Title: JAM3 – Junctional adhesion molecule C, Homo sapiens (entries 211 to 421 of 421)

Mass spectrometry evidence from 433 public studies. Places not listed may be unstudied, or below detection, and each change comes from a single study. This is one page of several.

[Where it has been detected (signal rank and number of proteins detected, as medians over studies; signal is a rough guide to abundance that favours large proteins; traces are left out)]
- A549 cells (Homo sapiens with Influenza A virus); no. 5000 of 8600 (1 study)
- HFFF2 cells (Homo sapiens with Human betaherpesvirus 5); no. 4500 of 6800 (1 study)
- Flp-In 293 cells; no. 4800 of 7700 (1 study)
- mesenchymal stem cells; no. 4600 of 6800 (1 study)
- SK-MEL-147 cells; no. 5000 of 8000 (1 study)
- osteosarcoma cells; no. 4700 of 7100 (1 study)
- CD4+ T cells; no. 5000 of 7700 (1 study)
- lentoid bodies; no. 5300 of 8700 (1 study)
- T-REx-293 cells; no. 5600 of 8900 (1 study)
- NCI-H660 cells; no. 5800 of 9500 (1 study)
- kidney tubular epithelial cells; no. 5700 of 9200 (1 study)
- 293T cells (Homo sapiens with Severe acute respiratory syndrome coronavirus 2); no. 5300 of 7600 (1 study)
- 293T cells; no. 5300 of 7600 (1 study)
- A549 cells; no. 5800 of 9300 (3 studies, 3700 to 6000)
- D283 Med cells; no. 6400 of 9600 (1 study)
- 1321N1 cells; no. 7000 of 11000 (1 study)
- Merkel cell carcinoma xenograft tumor (Homo sapiens with Mus musculus); no. 7100 of 11000 (1 study)

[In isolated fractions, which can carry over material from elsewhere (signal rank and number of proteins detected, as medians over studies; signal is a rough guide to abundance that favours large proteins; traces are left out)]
- SH-SY5Y cells, cell surface; no. 86 of 2300 (1 study)
- brain white matter, myelin; no. 210 of 4600 (1 study)
- hippocampus, RIPA buffer extract; no. 280 of 4200 (1 study)
- T128 cells, cell surface; no. 260 of 2800 (1 study)
- lens, urea-insoluble fraction; no. 100 of 400 (1 study)
- MIA PaCa-2 cells, cell surface; no. 200 of 1300 (1 study)
- Jurkat cells, extracellular vesicles; no. 390 of 4100 (2 studies, 290 to 490)
- HFFF-TERT fibroblasts, cell surface; no. 270 of 1900 (2 studies, 220 to 310)
- pancreatic stellate cells, cell surface; no. 260 of 1800 (1 study)
- PANC-1 cells, cell surface; no. 250 of 1400 (1 study)
- ARPE-19 cells, extracellular vesicles; no. 280 of 1700 (1 study)
- ARPE-19 cells, early endosomes; no. 340 of 2600 (1 study)
- cardiac progenitor cells, extracellular vesicles; no. 200 of 880 (1 study)
- rhabdomyosarcoma cells, membranes; no. 460 of 4500 (1 study)
- HEK293T cells, lysosomes; no. 370 of 2600 (1 study)
- blood plasma, extracellular vesicles; no. 410 of 2700 (2 studies, 200 to 610)
- MCF10A cells, extracellular vesicles; no. 260 of 1000 (1 study)
- P493-6 cells, membranes; no. 440 of 2700 (1 study)
- Ewing sarcoma xenograft tumors, plasma membrane (Homo sapiens with Mus musculus); no. 360 of 1800 (1 study)
- SH-SY5Y cells, plasma membrane; no. 720 of 4600 (1 study)
- neuroblastoma xenograft, plasma membrane; no. 700 of 4300 (1 study)
- iPSC-derived astrocytes, extracellular vesicles; no. 660 of 3600 (1 study)
- HEK293T cells, extracellular vesicles; no. 540 of 2300 (4 studies, 450 to 910)
- LAPC-4 cells, extracellular vesicles; no. 850 of 5600 (1 study)
- platelets, secretome; no. 500 of 1900 (1 study)
- umbilical vein endothelial cells, mitochondria; no. 640 of 2900 (1 study)
- iPSC-derived astrocytes, extracellular vesicles (Homo sapiens with JC polyomavirus); no. 730 of 3600 (1 study)
- ARPE-19 cells, late endosomes; no. 590 of 2400 (1 study)
- NLF cells, plasma membrane; no. 860 of 4300 (1 study)
- HEK293 cells, mitochondria; no. 1100 of 7000 (2 studies, 580 to 1600)
- vascular smooth muscle cells, extracellular vesicles; no. 890 of 3900 (1 study)
- RS4;11 cells, cell surface; no. 710 of 2400 (1 study)
- retina, RIPA buffer extract; no. 1100 of 4600 (1 study)
- hippocampus, lysis buffer extract; no. 1100 of 4300 (1 study)
- IMR-5 cells, plasma membrane; no. 1200 of 4500 (1 study)
- cerebral cortex, synaptoneurosomes; no. 1300 of 5400 (1 study)
- retina, lysis buffer extract; no. 1200 of 4400 (1 study)
- SK-N-BE(2)-C cells, plasma membrane; no. 1300 of 4900 (1 study)
- NB-EBC1 cells, plasma membrane; no. 1400 of 5000 (1 study)
- NBL-S cells, plasma membrane; no. 1400 of 4800 (1 study)
- A549 cells, early endosomes (Homo sapiens with Influenza A virus); no. 1800 of 7400 (1 study)
- engineered vascular tissue, soluble extract; no. 1900 of 8100 (1 study)
- IMR-90 cells, soluble fraction; no. 1800 of 7100 (1 study)
- A549 cells, late endosomes (Homo sapiens with Influenza A virus); no. 2100 of 7200 (1 study)

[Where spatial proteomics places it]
- plasma membrane; U2OS cells, Flp-In 293 cells, MRC-5 cells, HFFF2 cells, fibroblasts, U251 cells, HEK293 cells, iNeurons

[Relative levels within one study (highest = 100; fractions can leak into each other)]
- central nervous system cancer cell lines 100, soft tissue cancer cell lines 82, skin cancer cell lines 45, pleura cancer cell lines 41, down to kidney cancer cell lines 7
- HBMEC/ciB cells plasma membrane 100, HBMEC/ciB cells crude membranes 51, hCMEC/D3 cells plasma membrane 3, hCMEC/D3 cells crude membranes 2
- hepatic stellate cells 100, liver sinusoidal endothelial cells 64
- foreskin fibroblasts 100, embryoid bodies 97, induced pluripotent stem cells 42
- RS4;11 cells cell surface 100, SEM cells cell surface 15
- SK-MEL-1 cells 100, RPMI-7951 cells 33, SK-MEL-3 cells 32, G-361 cells 14, down to SH-4 cells 3
- P12-ICHIKAWA cells 100, PF-382 cells 82, BE-13 cells 77, Jurkat cells 71, down to MHH-CALL-3 cells 5
- COR-L24 cells 100, TT cells 73, KYSE-270 cells 69
- Jurkat cells 100, HEK293T cells 56, SK-N-AS cells 36, CAL-33 cells 18
- HLF cells 100, HLE cells 96, HuH-6 cells 10, HepG2 cells 4
- HLF cells 100, HLE cells 96, Huh-6 cells 10, HepG2 cells 4
- NCI-H23 cells culture medium 100
- GIN31 cells 100, astrocytes 84, GIN28 cells 51, GIN8 cells 33
- A2780 cells 100, ES-2 cells 43
- fractions of neural stem cells: nucleus 100, whole 48, cytosol 26
- fractions of HEK293T cells: REEP5-positive ER membrane vesicles 100, microsomes 64, whole 25

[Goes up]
- day 25 vs day 0 of differentiation [human cerebral organoids derived from stem cells]: 2.6× (n=4)
- day 43 vs day 0 of differentiation [human cerebral organoids derived from stem cells]: 2.3× (n=4)
- day 70 vs day 0 of differentiation [human cerebral organoids derived from stem cells]: 1.6× (n=4)
- 1% O2 vs 20% O2 for 7 days [primary human coronary artery endothelial cells cultured for 7 days]: 2.3× (n=5)
- cortical organoids (IDMA medium) vs undifferentiated iPSCs [10-week cortical organoids differentiated from human induced pluripotent stem cells vs human induced pluripotent stem cells (UCLiOO017-A-1 line)]: 2.3× (n=3)
- cortical organoids (BrainPhys medium) vs undifferentiated iPSCs [10-week cortical organoids differentiated from human induced pluripotent stem cells vs human induced pluripotent stem cells (UCLiOO017-A-1 line)]: 1.9× (n=3)
- conversion into adipocyte-like cells vs non-converted fibroblasts [normal human dermal fibroblasts cultured in vitro]: 1.7× (n=6)
- embryoid bodies vs iPSCs [embryoid bodies differentiated from human hi12 iPSCs vs human hi12 induced pluripotent stem cells]: 2× (n=3)
- embryoid body differentiation vs undifferentiated stem cells [embryoid bodies differentiated from human H9 embryonic stem cells vs human H9 embryonic stem cells]: 1.7× (n=3)
- chloroquine vs untreated, both DDI2 knockout [human Hap1 cells]: 1.6× (n=2)
- ATP5MG-tFT vs ILE-Deg-tFT expression [human HEK293 Flp-In T-REx cells]: 1.5× (n=4)
- cysteine-free medium vs complete medium (24 h) [human HEK293T cells]: 1.5× (n=4)
- MG132 (from 2 h after infection) vs no MG132, in vaccinia virus infection at 12 h [human HFFF-TERT fibroblasts]: 1.5× (n=3)
- Ngn2-induced neurons (18 days) vs hiPSCs [human hiPSC-derived Ngn2-induced neurons vs human hiPSCs]: 2.6× (n=2)
- day 8 vs day 0 of neuronal differentiation [H9 human embryonic stem cells differentiating into induced neurons by NGN2 induction]: 2.4× (n=2)
- day 10 vs day 0 of neuronal differentiation [H9 human embryonic stem cells differentiating into induced neurons by NGN2 induction]: 3.5× (n=2)
- 9 days of differentiation vs undifferentiated iPSCs [human iPSC-derived NGN2-induced glial-free excitatory neurons (igNeurons) differentiated from iPSCs]: 2.8× (n=3)
- day 40 neurons vs undifferentiated iPSCs [human iPSC-derived NGN2-induced glial-free excitatory neurons (igNeurons) differentiated from iPSCs]: 2.6× (n=3)
- day 7 of neuronal induction vs undifferentiated iPSCs [human iPSC-derived cells carrying doxycycline-inducible NGN2, cultured feeder-free]: 2.4× (n=3)
- day 14 of neuronal induction vs undifferentiated iPSCs [human iPSC-derived cells carrying doxycycline-inducible NGN2, cultured feeder-free]: 3× (n=3)
- passage 0 vs day 17 of differentiation [human induced pluripotent stem cells differentiated into keratinocytes in culture]: 2.9× (n=5)
- day 3 of neuronal differentiation vs undifferentiated iPSCs [human KOLF2.1J iPSCs differentiated into neurons in culture]: 2.1× (n=5)
- day 7 of neuronal differentiation vs undifferentiated iPSCs [human KOLF2.1J iPSCs differentiated into neurons in culture]: 4.1× (n=5)
- day 10 of neuronal differentiation vs undifferentiated iPSCs [human KOLF2.1J iPSCs differentiated into neurons in culture]: 3.3× (n=5)
- day 14 of neuronal differentiation vs undifferentiated iPSCs [human KOLF2.1J iPSCs differentiated into neurons in culture]: 3× (n=5); this study has 2 more such comparisons
- day 5 vs day 3 of doxycycline-induced NGN3 differentiation [human NGN3-inducible iPSC-derived neurons (NGN3m line) differentiated in culture]: 2.5× (n=3)
- chronic BRAF-inhibitor resistant vs parental, both DMSO-treated [human K029A melanoma cells]: 3.3× (n=3)
- differentiation day 1 (24 h) vs proliferating myoblasts (day -1) [immortalized human KM155C25 skeletal muscle satellite cells]: 1.4× (n=3)
- differentiation day 3 (72 h) vs proliferating myoblasts (day -1) [immortalized human KM155C25 skeletal muscle satellite cells]: 1.5× (n=3)
- differentiation day 4 (96 h) vs proliferating myoblasts (day -1) [immortalized human KM155C25 skeletal muscle satellite cells]: 1.6× (n=3)
- large cell neuroendocrine carcinoma vs adenocarcinoma [early-stage non-small cell lung cancer tumours]: 1.8× (n=10)
- PMA (96 h) vs untreated [human MO3.13 oligodendroglial cell line]: 1.8× (n=3)
- PMA vs untreated [human MO3.13 oligodendroglial cell line]: 1.9× (n=3)
- doxycycline-induced CDS2 knockout vs DMSO vehicle [human MP41 uveal melanoma cells expressing Cas9 with a doxycycline-inducible CDS2 sgRNA]: 1.3× (n=3)
- EZH2 inhibitor vs DMSO [human OCI-Ly18 diffuse large B cell lymphoma cells]: 2.6× (n=4)
- DOT1L inhibitor plus EZH2 inhibitor vs DMSO [human OCI-Ly18 diffuse large B cell lymphoma cells]: 2.1× (n=4)
- PRLX-93936 (500 nM, 10 h) vs DMSO [human PANC-1 pancreatic cancer cells]: 1.7× (n=3)
- 5 uM brequinar (24 h) vs DMSO [human PaTu-8988T pancreatic cancer cells]: 1.4× (n=3)
- retinoic acid in 10% FBS for 6 days vs undifferentiated [human SH-SY5Y neuroblastoma cells]: 1.6× (n=3)
- retinoic acid in 3% FBS for 6 days vs undifferentiated [human SH-SY5Y neuroblastoma cells]: 1.6× (n=3)
- 4 days vs 0 min of differentiation [human pluripotent stem cells differentiating into cerebral organoids]: 1.5× (n=4)
- 8 days vs 0 min of differentiation [human pluripotent stem cells differentiating into cerebral organoids]: 1.8× (n=4)
- Crohn's disease vs healthy controls [urine of human adults]: 1.7× (n=50)
- reconditioning with whole blood vs decellularized [tissue-engineered human veins]: 3.3× (n=15)
- etoposide-resistant WERI-ETOR vs parental WERI-RB1 [human WERI-RB1 retinoblastoma cells]: 2× (n=5)

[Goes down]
- adrenocortical tumour vs normal adrenal tissue [adrenal gland tissue from children]: 3× (n=32)
- osteogenic induction for 14 days vs growth medium (day 0), mock control cells [human ASC/TERT1 adipose-derived mesenchymal stem cells carrying an empty vector]: 2.6× (n=3)
- triple-negative breast tumor vs matched adjacent non-tumor tissue [surgically resected breast tissue from patients with triple-negative breast cancer]: 2.7× (n=9)
- colon tumour vs non-tumour mucosa [extracellular vesicles isolated from the interstitium of human colon tissue]: 4.7× (n=10)
- rosiglitazone vs solvent control [adipocytes differentiated in culture from stromal vascular fraction cells of human subcutaneous adipose tissue]: 1.8× (n=7)
- SBDS siRNA vs AllStars control siRNA, 2 days [human foreskin fibroblast line hFF]: 1.4× (n=3)
- HSV-1 infection 36 h vs 0 h [human gingival fibroblasts cultured in vitro]: 1.6× (n=3)
- HSV-1 infection 48 h vs 0 h [human gingival fibroblasts cultured in vitro]: 1.6× (n=3)
- HSV-1 infection 72 h vs 0 h [human gingival fibroblasts cultured in vitro]: 1.5× (n=3)
- COX6B1 knockout vs wild type [human HEK293 cells]: 1.5× (n=3)
- MARCHF6 knockout vs non-targeting control [human HEK293T cells]: 1.7× (n=3)
- vaccinia virus infection (18 h) vs mock [human HFFF-TERT fibroblasts, cell-surface glycoprotein enrichment]: 1.5× (n=2)
- miR-940 overexpression vs control pre-miR transfection [human HT-1080 fibrosarcoma cells]: quantified only in control miR (n=4)
- Inflachromene (5 days) vs untreated [proliferative early-passage human IMR90 lung fibroblasts]: 1.7× (n=3)
- induced hepatocytes vs iPSCs, both control [induced hepatocytes differentiated from human iPSCs in culture vs human induced pluripotent stem cells]: quantified only in iPSC control (n=5)
- day 1 vs day 0 of neuronal differentiation [H9 human embryonic stem cells differentiating into induced neurons by NGN2 induction]: 2.1× (n=2)
- day 2 vs day 0 of neuronal differentiation [H9 human embryonic stem cells differentiating into induced neurons by NGN2 induction]: 1.7× (n=2)
- day 4 vs day 0 of neuronal differentiation [H9 human embryonic stem cells differentiating into induced neurons by NGN2 induction]: 2.2× (n=2)
- day 6 vs day 0 of neuronal differentiation [H9 human embryonic stem cells differentiating into induced neurons by NGN2 induction]: 2.7× (n=2)
- iPSC 201B7 vs parental dermal fibroblasts [human induced pluripotent stem cells 201B7 vs human dermal fibroblasts HDF1388 in culture]: 2.1× (n=3)
- aneurysm tissue without thrombus vs control aorta [infrarenal abdominal aorta tissue from human adults]: 5.7× (n=5)
- TNFα and IL-1β stimulation (14 days) vs unstimulated [small extracellular vesicles from the supernatant of human iPSC-derived astrocytes]: 2.5× (n=5)
- day 17 of differentiation vs day 0 [human induced pluripotent stem cells differentiated into keratinocytes in culture]: 5.3× (n=5)
- day 11 of differentiation vs day 0 iPSCs [human Ff-I01 iPSCs differentiated into hepatocyte-like cells in 2D culture]: 2.9× (n=3)
- day 13 of differentiation vs day 0 iPSCs [human Ff-I01 iPSCs differentiated into hepatocyte-like cells in 2D culture]: 3.6× (n=3)
- lung tumor vs normal tumor-adjacent tissue [lung tissue of non-small cell lung cancer patients]: 1.8× (n=25)
- 12 h after enzymatic dissociation vs undissociated monolayer [human induced pluripotent stem cell-derived retinal pigment epithelium monolayers]: 1.4× (n=3)
- palbociclib alone (enlarged) vs palbociclib plus Torin1 for 6 days [human RPE1 cells arrested in G1 with palbociclib]: 1.4× (n=3)
- rosiglitazone vs DMSO (8 days) [in vitro differentiated human SGBS adipocytes]: 1.6× (n=3)
- 10 µM TBBPS vs DMSO (8 days) [in vitro differentiated human SGBS adipocytes]: 1.9× (n=4)
- 10 µM TCBPS vs DMSO (8 days) [in vitro differentiated human SGBS adipocytes]: 1.9× (n=4)
- retinoic acid then retinoic acid plus TPA in 10% FBS for 6 days vs undifferentiated [human SH-SY5Y neuroblastoma cells]: 1.6× (n=3)
- day 90 vs day 60 [intact dorsal forebrain-enriched telencephalic organoids grown from human H9 embryonic stem cells]: 1.4× (n=3)
- BAP1 overexpression vs control [trophoblast organoids derived from human trophoblast stem cells]: 1.6× (n=3)
- temozolomide for 6 days vs untreated [human U251 glioblastoma cells under continuous temozolomide treatment]: 1.7× (n=5)
- MS chronic inactive lesion vs control white matter [laser-microdissected formalin-fixed post-mortem human brain tissue]: 3.1× (n=3)

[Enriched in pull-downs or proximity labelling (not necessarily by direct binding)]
- wild-type KRAS PhastID pull-down vs no-bait control [PhastID proximity-labeling streptavidin pull-downs from human A549 cells]: 160× (n=3)
- KRAS G12C PhastID pull-down vs no-bait control [PhastID proximity-labeling streptavidin pull-downs from human A549 cells]: 110× (n=3)
- KRAS G12D PhastID pull-down vs no-bait control [PhastID proximity-labeling streptavidin pull-downs from human A549 cells]: 87× (n=3)
- KRAS G12V PhastID pull-down vs no-bait control [PhastID proximity-labeling streptavidin pull-downs from human A549 cells]: 73× (n=3)
- anti-PD-L1 proximity biotinylation pull-down vs IgG1 isotype control [streptavidin pull-downs of surface proximity-biotinylated proteins from human BLM melanoma cells]: 7.1× (n=3)
- Kir2.1 wild-type BioID vs transmembrane control BioID [BirA*-FLAG bait BioID streptavidin pull-downs from human Flp-In T-REx 293 cells]: quantified only in Kir2.1 WT (n=3)
- Kir2.1 Δ314-315 mutant BioID vs transmembrane control BioID [BirA*-FLAG bait BioID streptavidin pull-downs from human Flp-In T-REx 293 cells]: quantified only in Kir2.1 mutant (n=3)
- APEX2-CFTR WT pull-down vs non-transfected cells [streptavidin pull-downs of biotinylated proteins from human HEK293 cells]: quantified only in APEX2-CFTR WT (n=3)
- TurboID-CFTR WT pull-down vs non-transfected cells [streptavidin pull-downs of biotinylated proteins from human HEK293 cells]: quantified only in TurboID-CFTR WT (n=4)
- LYN-miniTurbo pull-down vs GFP-miniTurbo, both DMSO [streptavidin pull-downs of miniTurbo proximity labelling in human Flp-In T-REx 293 cells]: 19× (n=3)
- TurboID-TMEM192 vs cytosolic TurboID-NES, both after starvation and replenishment [streptavidin pull-downs of biotinylated proteins from human Flp-In T-REx 293 cells expressing TurboID fusions]: quantified only in TMEM192 replenished (n=3)
- GlcNAz labeling vs no GlcNAz [GlcNAz click-chemistry pull-downs from human HEK293T cells]: 4.5× (n=3)
- biotinylated glycoproteins vs non-biotinylated background, parental cells [cell surface of human 293T cells]: 290× (n=4)
- biotinylated glycoproteins vs non-biotinylated background, TECPR2 mutant cells [cell surface of human 293T cells]: 320× (n=4)
- YnPal probe vs palmitic acid control [NeutrAvidin pull-downs of clicked lipid-probe-labelled proteins from human HEK293T cells]: quantified only in YnPal wild type (n=2)
- with hydroxylamine vs without hydroxylamine [acyl-biotin exchange pull-downs from human HEK293T cells]: 3.7× (n=2)
- alk-16 labelling vs DMSO, both hydroxylamine eluted [click chemistry streptavidin pull-downs (hydroxylamine eluted) from human HEK293T cells]: quantified only in alk-16 (n=3)
- PLD3-FLAG pull-down vs untagged PLD3 control [anti-FLAG pull-downs from human HEK293T cells co-expressing PLD3 and FICD]: quantified only in PLD3-FLAG bait (n=3)
- BLK-miniTurbo pull-down vs GFP-miniTurbo, both DMSO [streptavidin pull-downs of miniTurbo proximity labelling in human KBM7 cells]: 3.9× (n=3)
- APH1A-miniTurbo pull-down vs GFP-miniTurbo, both DMSO [streptavidin pull-downs of miniTurbo proximity labelling in human KBM7 cells]: 2.9× (n=3)
- TYK2-TurboID vs TurboID-GFP-NES, no IFN-α2 [streptavidin pull-downs of biotinylated proteins from human MRC-5/hTERT lung fibroblasts expressing TurboID fusions]: quantified only in TYK2 0 min (n=3)
- TYK2-TurboID vs TurboID-GFP-NES, both with IFN-α2 for 20 min [streptavidin pull-downs of biotinylated proteins from human MRC-5/hTERT lung fibroblasts expressing TurboID fusions]: quantified only in TYK2 20 min (n=3)
- TYK2-TurboID vs TurboID-GFP-NES, both with IFN-α2 for 120 min [streptavidin pull-downs of biotinylated proteins from human MRC-5/hTERT lung fibroblasts expressing TurboID fusions]: quantified only in TYK2 120 min (n=3)
- ZDHHC15(Y184G) vs wild-type ZDHHC15, both labelled with 20-cPr probe [probe-labelled, click-enriched proteins from human PANC-1 cells overexpressing ZDHHC15]: quantified only in Y184G mutant (n=4)
- endocytosed biotinylated capture vs control capture, hypoxia [streptavidin pull-downs from patient-derived glioblastoma culture U3047MG]: 34× (n=3)
- surface-biotinylated capture vs control capture, hypoxia [streptavidin pull-downs from patient-derived glioblastoma culture U3017MG]: 7.5× (n=3)
- endocytosed biotinylated capture vs control capture, hypoxia [streptavidin pull-downs from patient-derived glioblastoma culture U3017MG]: 8.2× (n=3)
- surface-biotinylated capture vs control capture, normoxia [streptavidin pull-downs from human U87MG glioma cells]: quantified only in Surface normoxia (n=3)
- surface-biotinylated capture vs control capture, hypoxia [streptavidin pull-downs from human U87MG glioma cells]: quantified only in Surface hypoxia (n=3)
- endocytosed biotinylated capture vs control capture, normoxia [streptavidin pull-downs from human U87MG glioma cells]: quantified only in Endocytosed normoxia (n=3)
- endocytosed biotinylated capture vs control capture, hypoxia [streptavidin pull-downs from human U87MG glioma cells]: quantified only in Endocytosed hypoxia (n=3)

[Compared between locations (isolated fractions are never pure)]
- membrane/organelle fraction vs cytosol, resting cells [Homo sapiens CD4+ T cells]: 1.9× higher (n=3)
- isolated cerebral vessels vs bulk cortical tissue [cortical brain tissue of healthy adult humans]: 5.3× lower (n=4)
- fibroblasts vs iPSCs [Homo sapiens]: 2× higher (n=3)
- foreskin fibroblasts vs H9 embryonic stem cells [Homo sapiens]: 1.7× higher (n=3)
- foreskin fibroblasts vs HS980 embryonic stem cells [Homo sapiens]: 1.6× higher (n=3)
- plasma membrane vs crude membrane in HBMEC/ciB cells [Homo sapiens HBMEC/ciB cells]: 1.9× higher (n=3)
- HBMEC/ciB vs hCMEC/D3 plasma membrane [Homo sapiens plasma membrane]: 29× higher (n=3)
- immortalized HCMEC/D3 cells vs primary HBMVEC [Homo sapiens]: 3.2× lower (n=3)
- microsomes vs cell lysate [human HEK293T cells expressing cleavable epitope-tagged REEP5]: 2.2× higher (n=3)
- HLE cells vs PH5CH hepatocytes [Homo sapiens]: quantified only in HLE (n=3)
- hiPS cells vs HEK293 cells, both carrying inducible KRAB-dCas9 [Homo sapiens]: 5.2× lower (n=3)
- 30,000 g pellet vs 10,000 g pellet [extracellular vesicles from conditioned medium of human Jurkat cells]: 1.6× higher (n=3)
- 100,000 g pellet vs 10,000 g pellet [extracellular vesicles from conditioned medium of human Jurkat cells]: 2.3× higher (n=3)
- nucleus vs whole cell input [human neural stem cells]: 1.9× higher (n=4)
- nucleus vs cytosol [human neural stem cells]: 3.6× higher (n=4)
- hSYN1::dTomato+ neurons vs SOX2::EGFP+ progenitors at day 40 [Homo sapiens]: 2.2× lower (n=3)
- RS4;11 B-ALL cells vs EBV B lymphoblastoid cells [Homo sapiens cell surface]: quantified only in RS4;11 (n=3)
- white matter vs cortex in control brain [laser-microdissected formalin-fixed post-mortem human brain tissue]: 7.1× higher (n=3)

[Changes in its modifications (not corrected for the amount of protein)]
- K283 ubiquitination (GlyGly-Lys) (Q9BX67): SARS-CoV-2 infection (24 h) vs mock [human A549-ACE2 cells]: 2.5× higher (n=4)
- S281 phosphorylation (Q9BX67): CRP-XL (10 µg/ml, 5 min) vs resting [washed blood platelets from healthy adult volunteers]: 1.3× higher (n=5)
- Y282 phosphorylation (Q9BX67): 10% serum (10 min) vs untreated [human ML-1 cells]: 14× higher (n=4)